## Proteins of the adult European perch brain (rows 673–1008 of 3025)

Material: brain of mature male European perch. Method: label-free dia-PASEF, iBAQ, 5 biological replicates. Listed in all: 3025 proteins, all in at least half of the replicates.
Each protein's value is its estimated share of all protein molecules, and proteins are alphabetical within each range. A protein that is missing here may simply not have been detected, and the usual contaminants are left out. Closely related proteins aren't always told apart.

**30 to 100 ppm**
* A0A484BZ54 – Single-stranded DNA-binding protein, mitochondrial
* A0A484C5E3 – Nucleosome assembly protein 1-like 1
* A0A484C6C1 – Dystrobrevin alpha
* A0A484C6G3 – Calcineurin B homologous protein 1
* A0A484C6P9 – Uncharacterized protein
* A0A484C768 – Homeobox domain-containing protein
* A0A484C8G9 – Atypical kinase COQ8A, mitochondrial
* A0A484CB96 – PARK2 co-regulated
* A0A484CDS9 – Endophilin-B2
* A0A484CKC3 – Protein FAM92A1
* A0A484CKL5 – Negative elongation factor E
* A0A484CLE5 – Jupiter microtubule associated homolog 1b
* A0A484CNF5 – Heart- and neural crest derivatives-expressed protein 1
* A0A484CP39 – Neurocan core protein
* A0A484CRI8 – Epidermal growth factor receptor substrate 15
* A0A484CRR6 – Radixin
* A0A484CTM2 – Tr-type G domain-containing protein
* A0A484CXC1 – Beta/gamma crystallin 'Greek key' domain-containing protein
* A0A484CXE4 – NF-kappa-B-activating protein C-terminal domain-containing protein
* A0A484CXY5 – Nocturnin
* A0A484CZD5 – Enoyl CoA hydratase domain containing 2
* A0A484CZI8 – Hyaluronan/mRNA-binding protein domain-containing protein
* A0A484D1G1 – Amino acid transporter transmembrane domain-containing protein
* A0A484D1U6 – Myosin tail domain-containing protein
* A0A484D690 – Tubulin alpha chain
* A0A484D7E2 – SCP domain-containing protein
* A0A484DAA7 – non-specific serine/threonine protein kinase
* A0A484DEC7 – Glutamate receptor
* A0A484DH10 – Neural cell adhesion molecule 1b
* A0A484DL57 – Glyoxylate reductase/hydroxypyruvate reductase b
* A0A484DLT7 – Tc1-like transposase DDE domain-containing protein
* A0A484DLV2 – Arf-GAP with coiled-coil, ANK repeat and PH domain-containing protein
* A0A484DNN8 – Large ribosomal subunit protein P2
* A0A484DPD8 – Ferritin
* A0A484DPQ3 – CARMIL C-terminal domain-containing protein
* A0A6A5DMM5 – SH3 domain-containing protein
* A0A6A5DNA6 – CYTH domain-containing protein
* A0A6A5DNB9 – ATP synthase subunit gamma
* A0A6A5DNH6 – Lumican
* A0A6A5DP00 – Fibrinogen C-terminal domain-containing protein
* A0A6A5DPS3 – Granulins domain-containing protein
* A0A6A5DPS8 – NHP2-like protein 1
* A0A6A5DPU9 – Chibby homolog 1
* A0A6A5DQQ0 – Protein phosphatase 1A
* A0A6A5DSW4 – Trifunctional enzyme subunit beta, mitochondrial
* A0A6A5DTL9 – Annexin
* A0A6A5DU33 – Uridine-cytidine kinase
* A0A6A5DUQ9 – Calpain catalytic domain-containing protein
* A0A6A5DUW3 – POU domain protein
* A0A6A5DVI6 – ATP synthase subunit
* A0A6A5DVN7 – Leucine zipper transcription factor-like protein 1
* A0A6A5DY94 – FYVE-type domain-containing protein
* A0A6A5E0N7 – Metavinculin
* A0A6A5E2S4 – Inosine-5'-monophosphate dehydrogenase
* A0A6A5E319 – Ezrin
* A0A6A5E381 – Ribosome receptor lysine/proline rich domain-containing protein
* A0A6A5E3A7 – t-SNARE coiled-coil homology domain-containing protein
* A0A6A5E3C2 – protein disulfide-isomerase
* A0A6A5E554 – ADP-ribosylation factor-like protein 3
* A0A6A5E567 – glutamate dehydrogenase
* A0A6A5E5B9 – Calponin-homology (CH) domain-containing protein
* A0A6A5E6E9 – Uncharacterized protein
* A0A6A5E7N4 – A kinase-anchoring proteins AKAP-5 and AKAP-12 calmodulin (CaM)-binding domain-containing protein
* A0A6A5E8K2 – RGS domain-containing protein
* A0A6A5E8Q7 – BZIP domain-containing protein
* A0A6A5E8V1 – MBD domain-containing protein
* A0A6A5E8V2 – Glucosamine-6-phosphate isomerase
* A0A6A5E9K4 – aldehyde dehydrogenase (NAD(+))
* A0A6A5EA63 – YjeF N-terminal domain-containing protein
* A0A6A5EAE2 – Glutamine synthetase
* A0A6A5EBT4 – Selenide, water dikinase 1
* A0A6A5EDM3 – Proteasome subunit beta
* A0A6A5EE32 – Transmembrane emp24 domain-containing protein 10
* A0A6A5EEG0 – Protein disulfide-isomerase A6
* A0A6A5EET5 – Uncharacterized protein
* A0A6A5EEZ7 – Ig-like domain-containing protein
* A0A6A5EF03 – DUF4706 domain-containing protein
* A0A6A5EH12 – Serine/threonine-protein phosphatase
* A0A6A5EH30 – Apolipoprotein D
* A0A6A5EJ34 – Beta-crystallin A2
* A0A6A5EJ82 – PX domain-containing protein
* A0A6A5EJY2 – S100/CaBP-9k-type calcium binding subdomain domain-containing protein
* A0A6A5EK19 – AAA+ ATPase domain-containing protein
* A0A6A5EKF4 – VHS domain-containing protein
* A0A6A5EKP7 – Translin
* A0A6A5ELF2 – Costars family protein ABRACL
* A0A6A5ELK5 – Ig-like domain-containing protein
* A0A6A5ELM4 – Branched-chain-amino-acid aminotransferase
* A0A6A5ELZ2 – DFDF domain-containing protein
* A0A6A5EM38 – Pro-thyrotropin-releasing hormone
* A0A6A5EMM0 – G protein-coupled receptor 61
* A0A6A5EMW2 – PUM-HD domain-containing protein
* A0A6A5EN06 – Sjogren syndrome nuclear autoantigen 1
* A0A6A5ENG8 – Protein THEM6
* A0A6A5ER77 – Putative monooxygenase p33MONOX
* A0A6A5ERA5 – 4a-hydroxytetrahydrobiopterin dehydratase
* A0A6A5ET11 – Dynein light intermediate chain
* A0A6A5EVM6 – Golgi SNAP receptor complex member 2
* A0A6A5EWC6 – ADP/ATP translocase
* A0A6A5EWI4 – Sterol carrier protein 2
* A0A6A5EXC9 – Arginine-hydroxylase NDUFAF5, mitochondrial
* A0A6A5EZ71 – Methyltransferase domain-containing protein
* A0A6A5F046 – DEP domain-containing protein
* A0A6A5F0L2 – PPM-type phosphatase domain-containing protein
* A0A6A5F109 – Homeobox domain-containing protein
* A0A6A5F1W1 – ATP-dependent 6-phosphofructokinase
* A0A6A5F2H9 – W2 domain-containing protein
* A0A6A5F390 – 26S proteasome non-ATPase regulatory subunit 4
* A0A6A5F451 – Elongation factor 1-delta
* A0A6A5F4Q9 – 26S proteasome regulatory subunit 6B
* A0A6A5F634 – N-acetylneuraminate lyase
* A0A6A5F6J9 – J domain-containing protein
* A0A6A5F6N4 – protein-tyrosine-phosphatase
* A0A6A5F968 – guanylate kinase
* A0A6A5F997 – UBX domain-containing protein
* A0A6A5F9K2 – Glutathione hydrolase
* A0A6A5FA03 – Radial spoke head component 4A
* A0A6A5FAS6 – VWFA domain-containing protein
* A0A6A5FB64 – Fumarylacetoacetase
* A0A6A5FB73 – Beta/gamma crystallin 'Greek key' domain-containing protein
* A0A6A5FB78 – Uncharacterized protein
* A0A6A5FC66 – Retinal dehydrogenase 2
* A0A6A5FDF0 – HTH La-type RNA-binding domain-containing protein
* A0A6A5FEG5 – COMM domain-containing protein
* A0A6A5FEK0 – Electron transfer flavoprotein subunit alpha
* A0A6A5FFG6 – Protein LZIC
* A0A6A5FG54 – thioredoxin-disulfide reductase
* A0A6A5FHD5 – Large ribosomal subunit protein eL6
* A0A6A5FHZ4 – Charged multivesicular body protein 4b
* A0A6A5FIK0 – Solute carrier family 12 member 5a
* A0A6A5FJC5 – Peptidase S1 domain-containing protein
* A0A6A5FJL3 – HotDog ACOT-type domain-containing protein
* A0A6A5FJL5 – Cytosol aminopeptidase domain-containing protein
* A0A6A5FJM8 – LRP chaperone MESD
* A0A6A5FK01 – ATP synthase subunit b
* A0A6A5FK14 – RanBP2-type domain-containing protein
* A0A6A5FLK8 – Fibroblast growth factor
* A0A6A5FNR3 – HECT domain-containing protein
* A0A6A5FNV6 – Myeloid leukemia factor 1
* A0A6A5FNZ7 – Saccharopine dehydrogenase-like oxidoreductase
* A0A6A5FP57 – Fructose-bisphosphate aldolase
* A0A6A5FQ32 – Prepronociceptin a
* A0A6A5FR53 – BTB domain-containing protein
* A0A6A5FR70 – Sialate O-acetylesterase domain-containing protein
* A0A6A5FRH5 – DM14 domain-containing protein
* A0A6A5FSM1 – Heart- and neural crest derivatives-expressed protein 2
* EPR50_G00039550 – G-protein coupled receptors family 1 profile domain-containing protein
* EPR50_G00058660 – Uncharacterized protein
* EPR50_G00090020 – C2H2-type domain-containing protein
* EPR50_G00091320 – Adrenomedullin
* EPR50_G00092750 – PCNA-associated factor
* EPR50_G00132350 – Uncharacterized protein
* EPR50_G00137750 – Fructose-bisphosphate aldolase
* EPR50_G00141290 – Inward rectifier potassium channel C-terminal domain-containing protein
* EPR50_G00146420 – Apolipoprotein A-IV a
* EPR50_G00155690 – Uncharacterized protein
* EPR50_G00164060 – Homeobox domain-containing protein
* EPR50_G00171340 – Complement component C9
* EPR50_G00183050 – Uncharacterized protein
* EPR50_G00191550 – Ig-like domain-containing protein
* EPR50_G00193930 – Ig-like domain-containing protein
* EPR50_G00212940 – NADH dehydrogenase [ubiquinone] 1 beta subcomplex subunit 8, mitochondrial
* EPR50_G00232290 – Adenosylhomocysteinase
* EPR50_G00241700 – Receptor ligand binding region domain-containing protein
* gh – Somatotropin
* MTAP – S-methyl-5'-thioadenosine phosphorylase
* PFLUV_G00002350 – Uncharacterized protein
* PFLUV_G00007790 – Ig-like domain-containing protein
* PFLUV_G00007940 – Uncharacterized protein
* PFLUV_G00010410 – tRNA-binding domain-containing protein
* PFLUV_G00025620 – EF-hand domain-containing protein
* PFLUV_G00030560 – Bifunctional purine biosynthesis protein ATIC
* PFLUV_G00033400 – DEP domain-containing protein 7
* PFLUV_G00048930 – Mimecan
* PFLUV_G00050990 – H15 domain-containing protein
* PFLUV_G00051240 – Ig-like domain-containing protein
* PFLUV_G00064190 – GRIP1-associated protein 1
* PFLUV_G00074200 – Calcineurin B homologous protein 3
* PFLUV_G00105700 – Thimet oligopeptidase
* PFLUV_G00113660 – Carboxylesterase type B domain-containing protein
* PFLUV_G00116270 – MHC class I-like antigen recognition-like domain-containing protein
* PFLUV_G00124070 – Uncharacterized protein
* PFLUV_G00141440 – UBX domain-containing protein 4
* PFLUV_G00143840 – Uncharacterized protein
* PFLUV_G00144800 – D-3-phosphoglycerate dehydrogenase
* PFLUV_G00149130 – Beta/gamma crystallin 'Greek key' domain-containing protein
* PFLUV_G00160460 – SEA domain-containing protein
* PFLUV_G00169050 – Neuropeptide Y receptor type 2
* PFLUV_G00184730 – WH2 domain-containing protein
* PFLUV_G00192110 – C-type lectin domain-containing protein
* PFLUV_G00195300 – peptidyl-tRNA hydrolase
* PFLUV_G00198930 – Sperm-associated antigen 8
* PFLUV_G00202660 – Secreted protein
* PFLUV_G00222570 – Catechol-O-methyltransferase domain containing 1
* PFLUV_G00226640 – SH2 domain-containing protein
* PFLUV_G00242500 – G-protein coupled receptors family 1 profile domain-containing protein
* PFLUV_G00250310 – Microtubule-associated protein
* PFLUV_G00262430 – Phorbol-ester/DAG-type domain-containing protein
* PFLUV_G00265460 – MORN repeat-containing protein 2
* PFLUV_G00266700 – Cytochrome c oxidase assembly factor 6
* PFLUV_G00272490 – Uncharacterized protein
* PFLUV_G00276820 – Pseudouridine 5'-phosphatase

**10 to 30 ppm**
* A0A484C323 – Threonyl/alanyl tRNA synthetase SAD domain-containing protein
* A0A484C3R4 – Pinin
* A0A484C709 – Serine/threonine-protein kinase PRP4 homolog
* A0A484C8B3 – Runt-related transcription factor
* A0A484CAQ6 – Histidine kinase/HSP90-like ATPase domain-containing protein
* A0A484CBU0 – Peptidyl-prolyl cis-trans isomerase
* A0A484CG15 – RNA-binding protein 4.1
* A0A484CH61 – Uncharacterized protein
* A0A484CIZ1 – Protein AMBP
* A0A484CMQ6 – Coronin
* A0A484CSF7 – NADH dehydrogenase [ubiquinone] 1 alpha subcomplex subunit 10, mitochondrial
* A0A484CVJ2 – CASP8 and FADD-like apoptosis regulator
* A0A484CX41 – RRM domain-containing protein
* A0A484CXB6 – Elongation factor 1-gamma
* A0A484CZG7 – Gamma-aminobutyric acid receptor subunit pi
* A0A484D0N9 – EF-hand domain-containing protein
* A0A484D542 – AB hydrolase-1 domain-containing protein
* A0A484D755 – Acylamino-acid-releasing enzyme
* A0A484D8I1 – Cell division control protein 42 homolog
* A0A484D9K8 – Aromatic-L-amino-acid decarboxylase
* A0A484DBP7 – Heat shock cognate 70
* A0A484DEN7 – Tubulin beta chain
* A0A484DI34 – ABC1 atypical kinase-like domain-containing protein
* A0A6A5DNK0 – FAM69 protein-kinase domain-containing protein
* A0A6A5DQR0 – ubiquitinyl hydrolase 1
* A0A6A5DTD7 – IF rod domain-containing protein
* A0A6A5DTS3 – protein-serine/threonine phosphatase
* A0A6A5DUB8 – ATP synthase subunit alpha
* A0A6A5DV83 – Endophilin-B1
* A0A6A5DWF4 – Peptidase M16 N-terminal domain-containing protein
* A0A6A5DWV1 – Prohibitin
* A0A6A5E1U0 – SAP30-binding protein
* A0A6A5E3Q3 – Enoyl reductase (ER) domain-containing protein
* A0A6A5E4E0 – Protein MIX23
* A0A6A5E641 – Ketimine reductase mu-crystallin
* A0A6A5E6F5 – Propionyl-CoA carboxylase beta chain, mitochondrial
* A0A6A5E6Y4 – ADP-ribosylation factor-like protein 3
* A0A6A5E7W0 – Serine/threonine protein phosphatase 2A regulatory subunit
* A0A6A5EA18 – P/Homo B domain-containing protein
* A0A6A5EAB4 – Shisa family member 2b
* A0A6A5EBS0 – peptidylprolyl isomerase
* A0A6A5EDS8 – TGF-beta family profile domain-containing protein
* A0A6A5EG58 – ACTC protein
* A0A6A5EGJ8 – PHD-type domain-containing protein
* A0A6A5EGX1 – Vacuolar protein sorting-associated protein 72 homolog
* A0A6A5EHS4 – T-complex protein 1 subunit theta
* A0A6A5EIZ6 – Integrator complex subunit 2
* A0A6A5EJM8 – AIG1-type G domain-containing protein
* A0A6A5EKU0 – enoyl-CoA hydratase
* A0A6A5EP85 – Scavenger receptor class B member 2
* A0A6A5EPP3 – Stanniocalcin
* A0A6A5EQ23 – IF rod domain-containing protein
* A0A6A5EQM5 – Uncharacterized protein
* A0A6A5ERH9 – RRM domain-containing protein
* A0A6A5ETE2 – Type-4 ice-structuring protein LS-12
* A0A6A5EUC0 – Beta-hexosaminidase
* A0A6A5EW28 – Protein Mis18-alpha
* A0A6A5EWI9 – Carboxylesterase type B domain-containing protein
* A0A6A5EWS0 – Thioredoxin domain-containing protein 12
* A0A6A5EX32 – Tropomyosin alpha-1 chain
* A0A6A5EX61 – Bleomycin hydrolase
* A0A6A5EYJ6 – Importin subunit alpha
* A0A6A5EYV3 – E3 ubiquitin-protein ligase
* A0A6A5F0I0 – Non-structural maintenance of chromosomes element 1 homolog
* A0A6A5F307 – E3 ubiquitin-protein ligase Midline-1
* A0A6A5F3U9 – Cell division control protein 42 homolog
* A0A6A5F4T2 – BCL2-associated athanogene 6
* A0A6A5F6U6 – PDZ domain-containing protein
* A0A6A5F8M9 – Carboxypeptidase Q
* A0A6A5F8Q6 – Uncharacterized protein
* A0A6A5F9J3 – Protein prenyltransferase alpha subunit repeat containing 1
* A0A6A5F9K4 – Retinal rod rhodopsin-sensitive cGMP 3',5'-cyclic phosphodiesterase subunit delta
* A0A6A5F9Z8 – Outer mitochondrial transmembrane helix translocase
* A0A6A5FA00 – Domain of unknown function with conserved HDNR motif domain-containing protein
* A0A6A5FA19 – AMP deaminase
* A0A6A5FBU1 – alkaline phosphatase
* A0A6A5FC94 – Glutathione peroxidase
* A0A6A5FE55 – Glutathione synthetase
* A0A6A5FEX2 – Uncharacterized protein
* A0A6A5FGV0 – Synaptic vesicle 2-related protein
* A0A6A5FI72 – Serpin domain-containing protein
* A0A6A5FK68 – VOC domain-containing protein
* A0A6A5FLW1 – PPM-type phosphatase domain-containing protein
* A0A6A5FLY2 – Kynurenine formamidase
* A0A6A5FLZ2 – Leucine-, glutamate- and lysine-rich protein 1
* A0A6A5FMB5 – Protein phosphatase 1 regulatory subunit 16A
* A0A6A5FMT6 – Proteasome subunit alpha type
* A0A6A5FNQ3 – DNA polymerase epsilon subunit 3
* A0A6A5FP23 – Calpain catalytic domain-containing protein
* A0A6A5FQ68 – TOG domain-containing protein
* A0A6A5FQA7 – GTP-binding protein 1
* A0A6A5FR41 – Protein FAM222B
* A0A6A5FRZ4 – Cytosol aminopeptidase
* A0A6A5FS29 – Low density lipoprotein receptor-related protein associated protein 1
* EPR50_G00005500 – DEP domain-containing protein 7
* EPR50_G00008470 – Microtubule-associated protein 1A
* EPR50_G00009940 – Core shell protein Gag P30 domain-containing protein
* EPR50_G00030830 – Alpha-2-macroglobulin domain-containing protein
* EPR50_G00031370 – G-protein coupled receptors family 1 profile domain-containing protein
* EPR50_G00034880 – PDZ domain-containing protein
* EPR50_G00038230 – Ubiquitin-like domain-containing protein
* EPR50_G00057280 – Endonuclease
* EPR50_G00062010 – Ig-like domain-containing protein
* EPR50_G00070000 – Uncharacterized protein
* EPR50_G00081590 – Corticotropin-releasing factor domain-containing protein
* EPR50_G00085770 – Ras-associating domain-containing protein
* EPR50_G00104960 – Major facilitator superfamily (MFS) profile domain-containing protein
* EPR50_G00111530 – m7GpppX diphosphatase
* EPR50_G00147910 – Chromosomal protein D1-like
* EPR50_G00160230 – 2',3'-cyclic-nucleotide 3'-phosphodiesterase
* EPR50_G00182670 – C2H2-type domain-containing protein
* EPR50_G00193130 – Uncharacterized protein
* EPR50_G00209180 – creatine kinase
* EPR50_G00236360 – Uncharacterized protein
* PFLUV_G00007780 – PiggyBac transposable element-derived protein domain-containing protein
* PFLUV_G00023950 – Heat shock cognate 70
* PFLUV_G00028160 – LTD domain-containing protein
* PFLUV_G00036390 – Microtubule-associated protein 1A
* PFLUV_G00049910 – SH3 domain-containing protein
* PFLUV_G00062430 – IF rod domain-containing protein
* PFLUV_G00072980 – Synaptosomal-associated protein 29
* PFLUV_G00090560 – Hyaluronan and proteoglycan link protein 2
* PFLUV_G00109050 – Protein kinase domain-containing protein
* PFLUV_G00126850 – Major facilitator superfamily (MFS) profile domain-containing protein
* PFLUV_G00145950 – Acid phosphatase
* PFLUV_G00150150 – Uncharacterized protein
* PFLUV_G00171010 – Uncharacterized protein
* PFLUV_G00198320 – Uncharacterized protein
* PFLUV_G00212010 – Tpd52 like 1
* PFLUV_G00218700 – Peptidase M23 domain-containing protein
* PFLUV_G00226860 – Cadherin-1
* PFLUV_G00250360 – VWFC domain-containing protein
* PFLUV_G00264250 – BPTI/Kunitz inhibitor domain-containing protein
* PFLUV_G00277510 – AAA ATPase AAA+ lid domain-containing protein